## Protein abundance in unstimulated human SU-DHL-4 B-cell lymphoma cells [1-238 of 8820]

SU-DHL-4 is a human diffuse large B-cell lymphoma line grown in suspension. Unlike most lines in this atlas it was not serum-starved; these control cells were lysed without stimulation and whole-cell lysates were profiled by single-shot label-free mass spectrometry.

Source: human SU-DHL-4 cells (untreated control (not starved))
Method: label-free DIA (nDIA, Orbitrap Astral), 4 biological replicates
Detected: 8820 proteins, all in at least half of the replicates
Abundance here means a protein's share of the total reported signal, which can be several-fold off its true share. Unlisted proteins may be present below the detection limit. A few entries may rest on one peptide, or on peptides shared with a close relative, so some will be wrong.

Gene name	Name	Amount (%)
H4C1	Histone H4	2.2
ACTB	Actin, cytoplasmic 1	2.2
TUBA1B	Tubulin alpha-1B chain	1
EEF1A1	Elongation factor 1-alpha 1	0.89
GAPDH	Glyceraldehyde-3-phosphate dehydrogenase	0.86
TUBB4B	Tubulin beta-4B chain	0.72
H2BC21	Histone H2B type 2-E	0.7
PPIA	Peptidyl-prolyl cis-trans isomerase A	0.61
H2AC4/H2AC25	Histone H2A type 1-B/E	0.61
PKM	Pyruvate kinase PKM	0.6
TUBB	Tubulin beta chain	0.49
H1-5	Histone H1.5	0.47
HSP90AB1	Heat shock protein HSP 90-beta	0.41
LDHA	L-lactate dehydrogenase A chain	0.38
ENO1	Alpha-enolase	0.37
H2AZ1/H2AZ2	Histone H2A.Z	0.37
RPL22	Large ribosomal subunit protein eL22	0.34
HSPE1	10 kDa heat shock protein, mitochondrial	0.34
YWHAB	14-3-3 protein beta/alpha	0.34
RPS27A	Ubiquitin-ribosomal protein eS31 fusion protein	0.34
H1-3	Histone H1.3	0.33
LCP1	Plastin-2	0.33
H1-2	Histone H1.2	0.33
HNRNPA2B1	Heterogeneous nuclear ribonucleoproteins A2/B1	0.33
LDHB	L-lactate dehydrogenase B chain	0.32
H1-4	Histone H1.4	0.31
RPLP2	Large ribosomal subunit protein P2	0.31
HSPA8	Heat shock cognate 71 kDa protein	0.3
PRDX1	Peroxiredoxin-1	0.3
CFL1	Cofilin-1	0.3
H2BC12L	Histone H2B type F-S	0.29
H3C1	Histone H3.1	0.29
RAN	GTP-binding nuclear protein Ran	0.27
HSPD1	60 kDa heat shock protein, mitochondrial	0.27
SNRPD3	Small nuclear ribonucleoprotein Sm D3	0.26
RPL27A	Large ribosomal subunit protein uL15	0.25
TPI1	Triosephosphate isomerase	0.25
ACTG1	Actin, cytoplasmic 2	0.23
ALDOA	Fructose-bisphosphate aldolase A	0.22
EIF4A2	Eukaryotic initiation factor 4A-II	0.21
TRAP1	Heat shock protein 75 kDa, mitochondrial	0.21
RPL6	Large ribosomal subunit protein eL6	0.2
PGK1	Phosphoglycerate kinase 1	0.2
HNRNPA1	Heterogeneous nuclear ribonucleoprotein A1	0.2
PTMA	Prothymosin alpha	0.2
NCL	Nucleolin	0.2
HSP90AA1	Heat shock protein HSP 90-alpha	0.19
GSTP1	Glutathione S-transferase P	0.19
PRDX6	Peroxiredoxin-6	0.19
PRDX2	Peroxiredoxin-2	0.19
PFN1	Profilin-1	0.19
SLC25A5	ADP/ATP translocase 2	0.18
NPM1	Nucleophosmin	0.18
HNRNPK	Heterogeneous nuclear ribonucleoprotein K	0.18
RPS3	Small ribosomal subunit protein uS3	0.18
RPLP0	Large ribosomal subunit protein uL10	0.17
RPL13	Large ribosomal subunit protein eL13	0.17
RACK1	Small ribosomal subunit protein RACK1	0.17
MDH2	Malate dehydrogenase, mitochondrial	0.17
HMGB1	High mobility group protein B1	0.17
SOD1	Superoxide dismutase [Cu-Zn]	0.16
RPS8	Small ribosomal subunit protein eS8	0.16
ATP5F1A	ATP synthase F(1) complex subunit alpha, mitochondrial	0.16
RPS13	Small ribosomal subunit protein uS15	0.15
RPL7	Large ribosomal subunit protein uL30	0.15
RPS25	Small ribosomal subunit protein eS25	0.15
RPL4	Large ribosomal subunit protein uL4	0.15
DDX39A	ATP-dependent RNA helicase DDX39A	0.15
RPL7A	Large ribosomal subunit protein eL8	0.15
STMN1	Stathmin	0.15
HSPA1A/HSPA1B	Heat shock 70 kDa protein 1A	0.15
CS	Citrate synthase, mitochondrial	0.14
PRDX3	Thioredoxin-dependent peroxide reductase, mitochondrial	0.14
RPS14	Small ribosomal subunit protein uS11	0.14
CLIC1	Chloride intracellular channel protein 1	0.13
RPL18	Large ribosomal subunit protein eL18	0.13
NME2	Nucleoside diphosphate kinase B	0.13
VDAC1	Non-selective voltage-gated ion channel VDAC1	0.13
EIF5A	Eukaryotic translation initiation factor 5A-1	0.13
PGAM1	Phosphoglycerate mutase 1	0.13
MDH1	Malate dehydrogenase, cytoplasmic	0.13
YWHAZ	14-3-3 protein zeta/delta	0.13
HNRNPC	Heterogeneous nuclear ribonucleoproteins C1/C2	0.13
EEF2	Elongation factor 2	0.13
SETSIP	Protein SETSIP	0.13
YWHAE	14-3-3 protein epsilon	0.13
PRDX5	Peroxiredoxin-5, mitochondrial	0.13
CLTC	Clathrin heavy chain 1	0.13
RDX	Radixin	0.13
RPS7	Small ribosomal subunit protein eS7	0.13
ATP5F1B	ATP synthase F(1) complex subunit beta, mitochondrial	0.12
RPL17	Large ribosomal subunit protein uL22	0.12
GNAI1	Guanine nucleotide-binding protein G(i) subunit alpha-1	0.12
CLTCL1	Clathrin heavy chain 2	0.12
RPSA	Small ribosomal subunit protein uS2	0.12
HNRNPD	Heterogeneous nuclear ribonucleoprotein D0	0.12
PHB1	Prohibitin 1	0.12
SSBP1	Single-stranded DNA-binding protein, mitochondrial	0.12
TUBA4A	Tubulin alpha-4A chain	0.12
TCL1A	T-cell leukemia/lymphoma protein 1A	0.11
PHB2	Prohibitin-2	0.11
DBI	Acyl-CoA-binding protein	0.11
S100A11	Protein S100-A11	0.11
PABPN1	Polyadenylate-binding protein 2	0.11
RPS4X	Small ribosomal subunit protein eS4, X isoform	0.11
PPA1	Inorganic pyrophosphatase	0.11
RPS16	Small ribosomal subunit protein uS9	0.11
CCT2	T-complex protein 1 subunit beta	0.11
VDAC2	Non-selective voltage-gated ion channel VDAC2	0.11
ATP5PD	ATP synthase peripheral stalk subunit d, mitochondrial	0.11
CAPZA1	F-actin-capping protein subunit alpha-1	0.11
RPL11	Large ribosomal subunit protein uL5	0.11
RPL31	Large ribosomal subunit protein eL31	0.11
DHX9	ATP-dependent RNA helicase A	0.11
MYL6	Myosin light polypeptide 6	0.1
RPS9	Small ribosomal subunit protein uS4	0.1
PAICS	Bifunctional phosphoribosylaminoimidazole carboxylase/phosphoribosylaminoimidazole succinocarboxamide synthetase	0.1
HNRNPDL	Heterogeneous nuclear ribonucleoprotein D-like	0.1
SRSF1	Serine/arginine-rich splicing factor 1	0.1
HNRNPU	Heterogeneous nuclear ribonucleoprotein U	0.1
GOT2	Aspartate aminotransferase, mitochondrial	0.1
MYH9	Myosin-9	0.1
CCT6A	T-complex protein 1 subunit zeta	0.1
CALML3	Calmodulin-like protein 3	0.099
ARPC4	Actin-related protein 2/3 complex subunit 4	0.099
ARF3	ADP-ribosylation factor 3	0.099
PPIB	Peptidyl-prolyl cis-trans isomerase B	0.098
HSPA9	Stress-70 protein, mitochondrial	0.098
RPL21	Large ribosomal subunit protein eL21	0.098
HNRNPL	Heterogeneous nuclear ribonucleoprotein L	0.098
PCBP1	Poly(rC)-binding protein 1	0.097
TCP1	T-complex protein 1 subunit alpha	0.097
MIF	Macrophage migration inhibitory factor	0.097
VDAC3	Non-selective voltage-gated ion channel VDAC3	0.097
HMGB2	High mobility group protein B2	0.097
ILF2	Interleukin enhancer-binding factor 2	0.097
UBE2NL	Putative ubiquitin-conjugating enzyme E2 N-like	0.096
CALR	Calreticulin	0.096
HSPA5	Endoplasmic reticulum chaperone BiP	0.096
RPS2	Small ribosomal subunit protein uS5	0.095
HNRNPM	Heterogeneous nuclear ribonucleoprotein M	0.095
TPM3	Tropomyosin alpha-3 chain	0.095
ALDOC	Fructose-bisphosphate aldolase C	0.094
RPL26	Large ribosomal subunit protein uL24	0.093
TMPO	Lamina-associated polypeptide 2, isoform alpha	0.092
PABPC1	Polyadenylate-binding protein 1	0.091
TAGLN2	Transgelin-2	0.091
GDI2	Rab GDP dissociation inhibitor beta	0.091
CALM1/CALM2/CALM3	Calmodulin-1	0.091
HNRNPA3	Heterogeneous nuclear ribonucleoprotein A3	0.091
CLIP3	CAP-Gly domain-containing linker protein 3	0.091
PEBP1	Phosphatidylethanolamine-binding protein 1	0.091
PDIA3	Protein disulfide-isomerase A3	0.09
SEC61G	Protein transport protein Sec61 subunit gamma	0.09
RPL23A	Large ribosomal subunit protein uL23	0.09
TXN	Thioredoxin	0.09
SET	Protein SET	0.089
EEF1D	Elongation factor 1-delta	0.089
ANXA5	Annexin A5	0.089
EEF1G	Elongation factor 1-gamma	0.088
PA2G4	Proliferation-associated protein 2G4	0.087
C1QBP	Complement component 1 Q subcomponent-binding protein, mitochondrial	0.087
YBX1	Y-box-binding protein 1	0.087
MYL12B/MYL12A	Myosin regulatory light chain 12B	0.087
RPL27	Large ribosomal subunit protein eL27	0.087
NACA	Nascent polypeptide-associated complex subunit alpha, muscle-specific form	0.086
TUFM	Elongation factor Tu, mitochondrial	0.086
DDX5	Probable ATP-dependent RNA helicase DDX5	0.085
RPL12	Large ribosomal subunit protein uL11	0.085
HPRT1	Hypoxanthine-guanine phosphoribosyltransferase	0.084
PGD	6-phosphogluconate dehydrogenase, decarboxylating	0.084
AHCY	Adenosylhomocysteinase	0.084
SSB	Lupus La protein	0.084
TALDO1	Transaldolase	0.083
PTBP1	Polypyrimidine tract-binding protein 1	0.082
MACROH2A1	Core histone macro-H2A.1	0.082
SFPQ	Splicing factor, proline- and glutamine-rich	0.082
ATP5PO	ATP synthase peripheral stalk subunit OSCP, mitochondrial	0.082
CCT8	T-complex protein 1 subunit theta	0.082
SHMT2	Serine hydroxymethyltransferase, mitochondrial	0.081
PCBP2	Poly(rC)-binding protein 2	0.081
XRCC5	X-ray repair cross-complementing protein 5	0.08
RPS20	Small ribosomal subunit protein uS10	0.08
PSMA4	Proteasome subunit alpha type-4	0.08
CNN2	Calponin-2	0.08
TAF15	TATA-binding protein-associated factor 2N	0.08
TPM4	Tropomyosin alpha-4 chain	0.08
SNRPN	Small nuclear ribonucleoprotein-associated protein N	0.08
PAPSS2	Bifunctional 3'-phosphoadenosine 5'-phosphosulfate synthase 2	0.08
EIF4A1	Eukaryotic initiation factor 4A-I	0.079
NME1	Nucleoside diphosphate kinase A	0.079
XRCC6	X-ray repair cross-complementing protein 6	0.079
RPL35	Large ribosomal subunit protein uL29	0.079
ANXA6	Annexin A6	0.079
RPL10A	Large ribosomal subunit protein uL1	0.078
IDH2	Isocitrate dehydrogenase [NADP], mitochondrial	0.077
RPS19	Small ribosomal subunit protein eS19	0.076
GSTO1	Glutathione S-transferase omega-1	0.076
RPS24	Small ribosomal subunit protein eS24	0.076
VCP	Transitional endoplasmic reticulum ATPase	0.076
CAPZB	F-actin-capping protein subunit beta	0.075
RPL19	Large ribosomal subunit protein eL19	0.075
CAP1	Adenylyl cyclase-associated protein 1	0.075
SRSF3	Serine/arginine-rich splicing factor 3	0.075
MYH14	Myosin-14	0.075
CCT3	T-complex protein 1 subunit gamma	0.075
LMNB1	Lamin-B1	0.075
RPS11	Small ribosomal subunit protein uS17	0.074
RPL35A	Large ribosomal subunit protein eL33	0.074
MT-CO2	Cytochrome c oxidase subunit 2	0.074
RAB7A	Ras-related protein Rab-7a	0.074
COX4I1	Cytochrome c oxidase subunit 4 isoform 1, mitochondrial	0.073
ILF3	Interleukin enhancer-binding factor 3	0.073
COTL1	Coactosin-like protein	0.073
RPS6	Small ribosomal subunit protein eS6	0.073
MSN	Moesin	0.073
RPS3A	Small ribosomal subunit protein eS1	0.073
HNRNPH1	Heterogeneous nuclear ribonucleoprotein H	0.072
SLC25A3	Solute carrier family 25 member 3	0.072
EFTUD2	116 kDa U5 small nuclear ribonucleoprotein component	0.072
CCT4	T-complex protein 1 subunit delta	0.072
CSE1L	Exportin-2	0.072
RAB1B	Ras-related protein Rab-1B	0.072
PSMA5	Proteasome subunit alpha type-5	0.071
RUVBL1	RuvB-like 1	0.071
RPL9	Large ribosomal subunit protein uL6	0.07
TKT	Transketolase	0.07
RPL5	Large ribosomal subunit protein uL18	0.07
ACTR2	Actin-related protein 2	0.07
ARHGDIA	Rho GDP-dissociation inhibitor 1	0.069
MYL6B	Myosin light chain 6B	0.069
ACO2	Aconitate hydratase, mitochondrial	0.069
PDIA6	Protein disulfide-isomerase A6	0.069
CSTB	Cystatin-B	0.069
RPL8	Large ribosomal subunit protein uL2	0.069
ERP29	Endoplasmic reticulum resident protein 29	0.068
PARP1	Poly [ADP-ribose] polymerase 1	0.068
FKBP4	Peptidyl-prolyl cis-trans isomerase FKBP4	0.068

Besides histones, actin, tubulins and glycolytic enzymes, the haematopoietic actin-bundling protein L-plastin (LCP1) ranks high, and proliferation markers such as PCNA are detected. Peptides shared between close paralogs can be credited to an unexpected family member, so isoform calls should be treated cautiously.